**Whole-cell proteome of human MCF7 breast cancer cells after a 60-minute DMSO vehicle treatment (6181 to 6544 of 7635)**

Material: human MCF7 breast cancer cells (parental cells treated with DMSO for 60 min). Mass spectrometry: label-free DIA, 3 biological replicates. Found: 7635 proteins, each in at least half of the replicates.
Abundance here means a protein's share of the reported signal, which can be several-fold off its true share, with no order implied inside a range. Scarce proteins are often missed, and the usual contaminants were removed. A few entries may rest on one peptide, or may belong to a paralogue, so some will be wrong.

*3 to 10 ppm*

| Symbol | Protein |
| --- | --- |
| AADAT | Kynurenine/alpha-aminoadipate aminotransferase, mitochondrial |
| ACCS | 1-aminocyclopropane-1-carboxylate synthase-like protein 1 |
| ADAP1 | Arf-GAP with dual PH domain-containing protein 1 |
| ADCK5 | Uncharacterized aarF domain-containing protein kinase 5 |
| ADD3 | Gamma-adducin |
| ADIPOR1 | Adiponectin receptor protein 1 |
| AGFG2 | Arf-GAP domain and FG repeat-containing protein 2 |
| AJUBA | LIM domain-containing protein ajuba |
| ALG9 | Alpha-1,2-mannosyltransferase ALG9 |
| ALKBH7 | Alpha-ketoglutarate-dependent dioxygenase alkB homolog 7, mitochondrial |
| ALS2 | Alsin |
| ANGEL2 | Protein angel homolog 2 |
| ANKEF1 | Ankyrin repeat and EF-hand domain-containing protein 1 |
| ANKMY2 | Ankyrin repeat and MYND domain-containing protein 2 |
| ANKRD39 | Ankyrin repeat domain-containing protein 39 |
| ANO8 | Anoctamin-8 |
| AP5S1 | AP-5 complex subunit sigma-1 |
| ARHGAP18 | Rho GTPase-activating protein 18 |
| ARHGAP29 | Rho GTPase-activating protein 29 |
| ARHGAP39 | Rho GTPase-activating protein 39 |
| ARHGEF10L | Rho guanine nucleotide exchange factor 10-like protein |
| ARHGEF17 | Rho guanine nucleotide exchange factor 17 |
| ARHGEF6 | Rho guanine nucleotide exchange factor 6 |
| ARMC5 | Armadillo repeat-containing protein 5 |
| ARPIN | Arpin |
| ARSA | Arylsulfatase A |
| ARV1 | Protein ARV1 |
| ARVCF | Splicing regulator ARVCF |
| ASPM | Abnormal spindle-like microcephaly-associated protein |
| ASXL2 | Putative Polycomb group protein ASXL2 |
| ATG4A | Cysteine protease ATG4A |
| ATRIP | ATR-interacting protein |
| B4GALT4 | Beta-1,4-galactosyltransferase 4 |
| BANP | Protein BANP |
| BLOC1S4 | Biogenesis of lysosome-related organelles complex 1 subunit 4 |
| BMI1 | Polycomb complex protein BMI-1 |
| BMPR1A | Bone morphogenetic protein receptor type-1A |
| BORCS6 | BLOC-1-related complex subunit 6 |
| BRD7 | Bromodomain-containing protein 7 |
| BRF1 | Transcription factor IIIB 90 kDa subunit |
| BRK1 | Protein BRICK1 |
| BSPRY | B box and SPRY domain-containing protein |
| BUB1 | Mitotic checkpoint serine/threonine-protein kinase BUB1 |
| C1orf174 | UPF0688 protein C1orf174 |
| C4A | Complement C4-A |
| C4orf33 | UPF0462 protein C4orf33 |
| C6orf120 | UPF0669 protein C6orf120 |
| CAB39L | Calcium-binding protein 39-like |
| CABLES1 | CDK5 and ABL1 enzyme substrate 1 |
| CACNB3 | Voltage-dependent L-type calcium channel subunit beta-3 |
| CAMK2B | Calcium/calmodulin-dependent protein kinase type II subunit beta |
| CAMKMT | Calmodulin-lysine N-methyltransferase |
| CCDC14 | Coiled-coil domain-containing protein 14 |
| CCDC186 | Coiled-coil domain-containing protein 186 |
| CCNE2 | G1/S-specific cyclin-E2 |
| CDC26 | Anaphase-promoting complex subunit CDC26 |
| CDKN1B | Cyclin-dependent kinase inhibitor 1B |
| CENPF | Centromere protein F |
| CENPI | Centromere protein I |
| CHD7 | Chromodomain-helicase-DNA-binding protein 7 |
| CLMN | Calmin |
| CMTR2 | Cap-specific mRNA (nucleoside-2'-O-)-methyltransferase 2 |
| CNNM2 | Metal transporter CNNM2 |
| COL3A1 | Collagen alpha-1(III) chain |
| COMMD9 | COMM domain-containing protein 9 |
| COMP | Cartilage oligomeric matrix protein |
| COX18 | Cytochrome c oxidase assembly protein COX18, mitochondrial |
| CPTP | Ceramide-1-phosphate transfer protein |
| CRTC1 | CREB-regulated transcription coactivator 1 |
| CSTF2T | Cleavage stimulation factor subunit 2 tau variant |
| CTNNAL1 | Alpha-catulin |
| CUEDC1 | CUE domain-containing protein 1 |
| CUL7 | Cullin-7 |
| DAB2IP | Disabled homolog 2-interacting protein |
| DCAF12 | DDB1- and CUL4-associated factor 12 |
| DCAF4 | DDB1- and CUL4-associated factor 4 |
| DDHD2 | Triacylglycerol hydrolase DDHD2 |
| DDX60L | Probable ATP-dependent RNA helicase DDX60-like |
| DENND11 | DENN domain-containing protein 11 |
| DES | Desmin |
| DHRSX | Polyprenol dehydrogenase |
| DIP2C | Disco-interacting protein 2 homolog C |
| DIS3L | DIS3-like exonuclease 1 |
| DMD | Dystrophin |
| DMXL1 | DmX-like protein 1 |
| DOCK9 | Dedicator of cytokinesis protein 9 |
| DTNB | Dystrobrevin beta |
| DXO | Decapping and exoribonuclease protein |
| DYRK1A | Dual specificity tyrosine-phosphorylation-regulated kinase 1A |
| EAF1 | ELL-associated factor 1 |
| ELF2 | ETS-related transcription factor Elf-2 |
| ERBB3 | Receptor tyrosine-protein kinase erbB-3 |
| ERCC5 | DNA excision repair protein ERCC-5 |
| ERICH1 | Glutamate-rich protein 1 |
| ESS2 | Splicing factor ESS-2 homolog |
| EVL | Ena/VASP-like protein |
| EZH2 | Histone-lysine N-methyltransferase EZH2 |
| FAM107B | Protein FAM107B |
| FAM111B | Serine protease FAM111B |
| FAM199X | Protein FAM199X |
| FANCG | Fanconi anemia group G protein |
| FASTKD3 | FAST kinase domain-containing protein 3, mitochondrial |
| FBH1 | F-box DNA helicase 1 |
| FBXO45 | F-box/SPRY domain-containing protein 1 |
| FBXW2 | F-box/WD repeat-containing protein 2 |
| FEZ2 | Fasciculation and elongation protein zeta-2 |
| FGFR4 | Fibroblast growth factor receptor 4 |
| FOXA1 | Hepatocyte nuclear factor 3-alpha |
| FOXP4 | Forkhead box protein P4 |
| FRMD6 | FERM domain-containing protein 6 |
| GALNT10 | Polypeptide N-acetylgalactosaminyltransferase 10 |
| GAS2L1 | GAS2-like protein 1 |
| GATAD1 | GATA zinc finger domain-containing protein 1 |
| GCH1 | GTP cyclohydrolase 1 |
| GEMIN8 | Gem-associated protein 8 |
| GID4 | Glucose-induced degradation protein 4 homolog |
| GINS2 | DNA replication complex GINS protein PSF2 |
| GMEB1 | Glucocorticoid modulatory element-binding protein 1 |
| GNG10 | Guanine nucleotide-binding protein G(I)/G(S)/G(O) subunit gamma-10 |
| GNPAT | Dihydroxyacetone phosphate acyltransferase |
| GOLIM4 | Golgi integral membrane protein 4 |
| GPC1 | Glypican-1 |
| GPX8 | Probable glutathione peroxidase 8 |
| GSKIP | GSK3B-interacting protein |
| GTSE1 | G2 and S phase-expressed protein 1 |
| GZF1 | GDNF-inducible zinc finger protein 1 |
| HABP2 | Factor VII-activating protease |
| HAUS2 | HAUS augmin-like complex subunit 2 |
| HAUS8 | HAUS augmin-like complex subunit 8 |
| HDAC11 | Histone deacetylase 11 |
| HDGFL3 | Hepatoma-derived growth factor-related protein 3 |
| HEATR5A | HEAT repeat-containing protein 5A |
| HIGD2A | HIG1 domain family member 2A, mitochondrial |
| HIP1 | Huntingtin-interacting protein 1 |
| HLA-H | Putative HLA class I histocompatibility antigen, alpha chain H |
| HMG20A | High mobility group protein 20A |
| HMGXB4 | HMG domain-containing protein 4 |
| HNRNPCL3/HNRNPCL1/HNRNPCL4 | Heterogeneous nuclear ribonucleoprotein C-like 3 |
| HOMER3 | Homer protein homolog 3 |
| HSD3B7 | 3 beta-hydroxysteroid dehydrogenase type 7 |
| IFRD1 | Interferon-related developmental regulator 1 |
| IFT22 | Intraflagellar transport protein 22 homolog |
| IFT56 | Intraflagellar transport protein 56 |
| ING3 | Inhibitor of growth protein 3 |
| ING5 | Inhibitor of growth protein 5 |
| INPP4A | Inositol polyphosphate-4-phosphatase type I A |
| IQCB1 | IQ calmodulin-binding motif-containing protein 1 |
| IRF5 | Interferon regulatory factor 5 |
| ITGA5 | Integrin alpha-5 |
| ITPR1 | Inositol 1,4,5-trisphosphate-gated calcium channel ITPR1 |
| KANK2 | KN motif and ankyrin repeat domain-containing protein 2 |
| KAT14 | Cysteine-rich protein 2-binding protein |
| KCTD1 | BTB/POZ domain-containing protein KCTD1 |
| KCTD21 | BTB/POZ domain-containing protein KCTD21 |
| KDM4B | Lysine-specific demethylase 4B |
| KDM5C | Lysine-specific demethylase 5C |
| KHDC4 | KH homology domain-containing protein 4 |
| KIAA1143 | Uncharacterized protein KIAA1143 |
| KIF16B | Kinesin-like protein KIF16B |
| KLHDC10 | Kelch domain-containing protein 10 |
| KMT2C | Histone-lysine N-methyltransferase 2C |
| LAMB2 | Laminin subunit beta-2 |
| LIG4 | DNA ligase 4 |
| LIN7A | Protein lin-7 homolog A |
| LIPT2 | Octanoyl-[acyl-carrier-protein]:protein N-octanoyltransferase LIPT2, mitochondrial |
| LMBR1L/LMBR1 | Protein LMBR1L |
| LPGAT1 | Acyl-CoA:lysophosphatidylglycerol acyltransferase 1 |
| LRR1 | Leucine-rich repeat protein 1 |
| LRRC58 | Leucine-rich repeat-containing protein 58 |
| LSM10 | U7 snRNA-associated Sm-like protein LSm10 |
| LSM11 | U7 snRNA-associated Sm-like protein LSm11 |
| LTBP1 | Latent-transforming growth factor beta-binding protein 1 |
| LTBR | Tumor necrosis factor receptor superfamily member 3 |
| MACO1 | Macoilin |
| MAF1 | Repressor of RNA polymerase III transcription MAF1 homolog |
| MAP3K11 | Mitogen-activated protein kinase kinase kinase 11 |
| MAPK7 | Mitogen-activated protein kinase 7 |
| MAPK8IP3 | C-Jun-amino-terminal kinase-interacting protein 3 |
| MEF2D | Myocyte-specific enhancer factor 2D |
| MET | Hepatocyte growth factor receptor |
| METTL17 | Ribosome assembly protein METTL17, mitochondrial |
| MFSD6 | Major facilitator superfamily domain-containing protein 6 |
| MGAT4B | Alpha-1,3-mannosyl-glycoprotein 4-beta-N-acetylglucosaminyltransferase B |
| MGRN1 | E3 ubiquitin-protein ligase MGRN1 |
| MINDY1 | Ubiquitin carboxyl-terminal hydrolase MINDY-1 |
| MKS1 | Tectonic-like complex member MKS1 |
| MMRN1 | Multimerin-1 |
| MSL3 | MSL complex subunit 3 |
| MTFR1L | Mitochondrial fission regulator 1-like |
| MTMR2 | Phosphatidylinositol-3,5-bisphosphate 3-phosphatase MTMR2 |
| NCAPH2 | Condensin-2 complex subunit H2 |
| NDE1 | Nuclear distribution protein nudE homolog 1 |
| NDFIP2 | NEDD4 family-interacting protein 2 |
| NEK3 | Serine/threonine-protein kinase Nek3 |
| NEURL4 | Neuralized-like protein 4 |
| NFKBIE | NF-kappa-B inhibitor epsilon |
| NFRKB | Nuclear factor related to kappa-B-binding protein |
| NKAP | NF-kappa-B-activating protein |
| NKTR | NK-tumor recognition protein |
| NOTCH1 | Neurogenic locus notch homolog protein 1 |
| NR2F2 | COUP transcription factor 2 |
| NRCAM | Neuronal cell adhesion molecule |
| NUDT10/NUDT11 | Diphosphoinositol polyphosphate phosphohydrolase 3-alpha |
| NUP42 | Nucleoporin NUP42 |
| NUS1 | Dehydrodolichyl diphosphate synthase complex subunit NUS1 |
| OBSCN | Obscurin |
| OPHN1 | Oligophrenin-1 |
| ORC6 | Origin recognition complex subunit 6 |
| ORMDL3 | ORM1-like protein 3 |
| PCDH9 | Protocadherin-9 |
| PDE3B | cGMP-inhibited 3',5'-cyclic phosphodiesterase 3B |
| PDZD8 | PDZ domain-containing protein 8 |
| PEMT | Phosphatidylethanolamine N-methyltransferase |
| PEX11G | Peroxisomal membrane protein 11C |
| PEX13 | Peroxisomal membrane protein PEX13 |
| PEX7 | Peroxisomal targeting signal 2 receptor |
| PGR | Progesterone receptor |
| PHF12 | PHD finger protein 12 |
| PHLDB1 | Pleckstrin homology-like domain family B member 1 |
| PHRF1 | PHD and RING finger domain-containing protein 1 |
| PHYH | Phytanoyl-CoA dioxygenase, peroxisomal |
| PLCB1 | 1-phosphatidylinositol 4,5-bisphosphate phosphodiesterase beta-1 |
| PLEKHA4 | Pleckstrin homology domain-containing family A member 4 |
| PLEKHA5 | Pleckstrin homology domain-containing family A member 5 |
| PLEKHF1 | Pleckstrin homology domain-containing family F member 1 |
| PLTP | Phospholipid transfer protein |
| PLXNA4 | Plexin-A4 |
| PNMA1 | Paraneoplastic antigen Ma1 |
| POGLUT2 | Protein O-glucosyltransferase 2 |
| POLN | DNA polymerase nu |
| POLR3H | DNA-directed RNA polymerase III subunit RPC8 |
| PPM1L | Protein phosphatase 1L |
| PPP1R2 | Protein phosphatase inhibitor 2 |
| PRICKLE3 | Prickle planar cell polarity protein 3 |
| PRKAB2 | 5'-AMP-activated protein kinase subunit beta-2 |
| PRKAR2B | cAMP-dependent protein kinase type II-beta regulatory subunit |
| PRKCE | Protein kinase C epsilon type |
| PRMT8 | Protein arginine N-methyltransferase 8 |
| PRMT9 | Protein arginine N-methyltransferase 9 |
| PROSER1 | Proline and serine-rich protein 1 |
| PRR14 | Proline-rich protein 14 |
| PSME3IP1 | PSME3-interacting protein |
| PSRC1 | Proline/serine-rich coiled-coil protein 1 |
| PSTPIP2 | Proline-serine-threonine phosphatase-interacting protein 2 |
| PTK6 | Protein-tyrosine kinase 6 |
| PTPN12 | Tyrosine-protein phosphatase non-receptor type 12 |
| PVR | Poliovirus receptor |
| PWWP2B | PWWP domain-containing protein 2B |
| PXK | PX domain-containing protein kinase-like protein |
| RAB28 | Ras-related protein Rab-28 |
| RAB8B | Ras-related protein Rab-8B |
| RAI1 | Retinoic acid-induced protein 1 |
| RALBP1 | RalA-binding protein 1 |
| RB1CC1 | RB1-inducible coiled-coil protein 1 |
| RBIS | Ribosomal biogenesis factor |
| RBMX2 | RNA-binding motif protein, X-linked 2 |
| RCCD1 | RCC1 domain-containing protein 1 |
| REDIC1 | Regulator of DNA class I crossover intermediates 1 |
| RERE | Arginine-glutamic acid dipeptide repeats protein |
| RGN | Regucalcin |
| RGS12 | Regulator of G-protein signaling 12 |
| RGS19 | Regulator of G-protein signaling 19 |
| RIC1 | Guanine nucleotide exchange factor subunit RIC1 |
| RNF115 | E3 ubiquitin-protein ligase RNF115 |
| RNF214 | RING finger protein 214 |
| RNF5 | E3 ubiquitin-protein ligase RNF5 |
| RSAD1 | Radical S-adenosyl methionine domain-containing protein 1, mitochondrial |
| SDHAF2 | Succinate dehydrogenase assembly factor 2, mitochondrial |
| SELENOF | Selenoprotein F |
| SELENOH | Selenoprotein H |
| SENP1 | Sentrin-specific protease 1 |
| SEPSECS | O-phosphoseryl-tRNA(Sec) selenium transferase |
| SEPTIN3 | Neuronal-specific septin-3 |
| SERPINA10 | Protein Z-dependent protease inhibitor |
| SHFL | Shiftless antiviral inhibitor of ribosomal frameshifting protein |
| SKA3 | Spindle and kinetochore-associated protein 3 |
| SLC16A7 | Monocarboxylate transporter 2 |
| SLC25A36 | Solute carrier family 25 member 36 |
| SLC25A52/SLC25A51 | Mitochondrial nicotinamide adenine dinucleotide transporter SLC25A52 |
| SLC29A3 | Equilibrative nucleoside transporter 3 |
| SLC2A10 | Solute carrier family 2, facilitated glucose transporter member 10 |
| SLC2A6 | Solute carrier family 2, facilitated glucose transporter member 6 |
| SLC35B4 | Nucleotide sugar transporter SLC35B4 |
| SLC35F2 | Solute carrier family 35 member F2 |
| SLC39A6 | Zinc transporter ZIP6 |
| SLC41A3 | Solute carrier family 41 member 3 |
| SLCO4A1 | Solute carrier organic anion transporter family member 4A1 |
| SMAD1 | Mothers against decapentaplegic homolog 1 |
| SMPD2 | Sphingomyelin phosphodiesterase 2 |
| SMPDL3A | Cyclic GMP-AMP phosphodiesterase SMPDL3A |
| SMURF2 | E3 ubiquitin-protein ligase SMURF2 |
| SNAPC1 | snRNA-activating protein complex subunit 1 |
| SNX13 | Sorting nexin-13 |
| SNX33 | Sorting nexin-33 |
| SP100 | Nuclear autoantigen Sp-100 |
| SP3 | Transcription factor Sp3 |
| SPECC1 | Cytospin-B |
| SPEN | Msx2-interacting protein |
| SPIN4 | Spindlin-4 |
| SRCAP | Helicase SRCAP |
| SREBF1 | Sterol regulatory element-binding protein 1 |
| STARD4 | StAR-related lipid transfer protein 4 |
| STX8 | Syntaxin-8 |
| STYX | Serine/threonine/tyrosine-interacting protein |
| SYNE1 | Nesprin-1 |
| SYNJ2 | Synaptojanin-2 |
| TAB3 | TGF-beta-activated kinase 1 and MAP3K7-binding protein 3 |
| TAF9B | Transcription initiation factor TFIID subunit 9B |
| TASP1 | Threonine aspartase 1 |
| TEAD3 | Transcriptional enhancer factor TEF-5 |
| TENT4A | Terminal nucleotidyltransferase 4A |
| TEX30 | Testis-expressed protein 30 |
| TFDP1 | Transcription factor Dp-1 |
| TGFBR1 | TGF-beta receptor type-1 |
| THUMPD2 | U6 snRNA (guanine-N(2))-methyltransferase THUMPD2 |
| TIMM10 | Mitochondrial import inner membrane translocase subunit Tim10 |
| TIMM8A | Mitochondrial import inner membrane translocase subunit Tim8 A |
| TLN2 | Talin-2 |
| TMEM132A | Transmembrane protein 132A |
| TMEM134 | Transmembrane protein 134 |
| TMEM186 | Transmembrane protein 186 |
| TMEM231 | Transmembrane protein 231 |
| TMLHE | Trimethyllysine dioxygenase, mitochondrial |
| TOPBP1 | DNA topoisomerase 2-binding protein 1 |
| TRNAU1AP | tRNA selenocysteine 1-associated protein 1 |
| TSPYL4 | Testis-specific Y-encoded-like protein 4 |
| TTC33 | Tetratricopeptide repeat protein 33 |
| TTC7A | Tetratricopeptide repeat protein 7A |
| TTK | Dual specificity protein kinase TTK |
| TUBD1 | Tubulin delta chain |
| TYK2 | Non-receptor tyrosine-protein kinase TYK2 |
| TYW3 | tRNA wybutosine-synthesizing protein 3 homolog |
| UACA | Uveal autoantigen with coiled-coil domains and ankyrin repeats |
| UBE2F | NEDD8-conjugating enzyme UBE2F |
| UBE3D | E3 ubiquitin-protein ligase E3D |
| USP1 | Ubiquitin carboxyl-terminal hydrolase 1 |
| USP28 | Ubiquitin carboxyl-terminal hydrolase 28 |
| USP38 | Ubiquitin carboxyl-terminal hydrolase 38 |
| USP42 | Ubiquitin carboxyl-terminal hydrolase 42 |
| USP46 | Ubiquitin carboxyl-terminal hydrolase 46 |
| VNN2 | Pantetheine hydrolase VNN2 |
| VPS13B | Intermembrane lipid transfer protein VPS13B |
| WDFY3 | WD repeat and FYVE domain-containing protein 3 |
| WDR24 | GATOR2 complex protein WDR24 |
| WDR35 | WD repeat-containing protein 35 |
| WHR1 | Winged helix repair factor 1 |
| WRAP73 | WD repeat-containing protein WRAP73 |
| YIPF2 | Protein YIPF2 |
| ZC3H3 | Zinc finger CCCH domain-containing protein 3 |
| ZC3H6 | Zinc finger CCCH domain-containing protein 6 |
| ZCRB1 | Zinc finger CCHC-type and RNA-binding motif-containing protein 1 |
| ZDHHC21 | Palmitoyltransferase ZDHHC21 |
| ZHX1 | Zinc fingers and homeoboxes protein 1 |
| ZMYM1 | Zinc finger MYM-type protein 1 |
| ZNF143 | Zinc finger protein 143 |
| ZNF185 | Zinc finger protein 185 |
| ZNF629 | Zinc finger protein 629 |
| ZNF66 | Zinc finger protein 66 |

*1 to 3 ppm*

| Gene | Name |
| --- | --- |
| ASB3 | Ankyrin repeat and SOCS box protein 3 |
| CEMIP2 | Cell surface hyaluronidase CEMIP2 |
| HEXD | Hexosaminidase D |
| MAP3K6 | Mitogen-activated protein kinase kinase kinase 6 |
| PPP2R3C | Serine/threonine-protein phosphatase 2A regulatory subunit B'' subunit gamma |
| SAMD4B | Protein Smaug homolog 2 |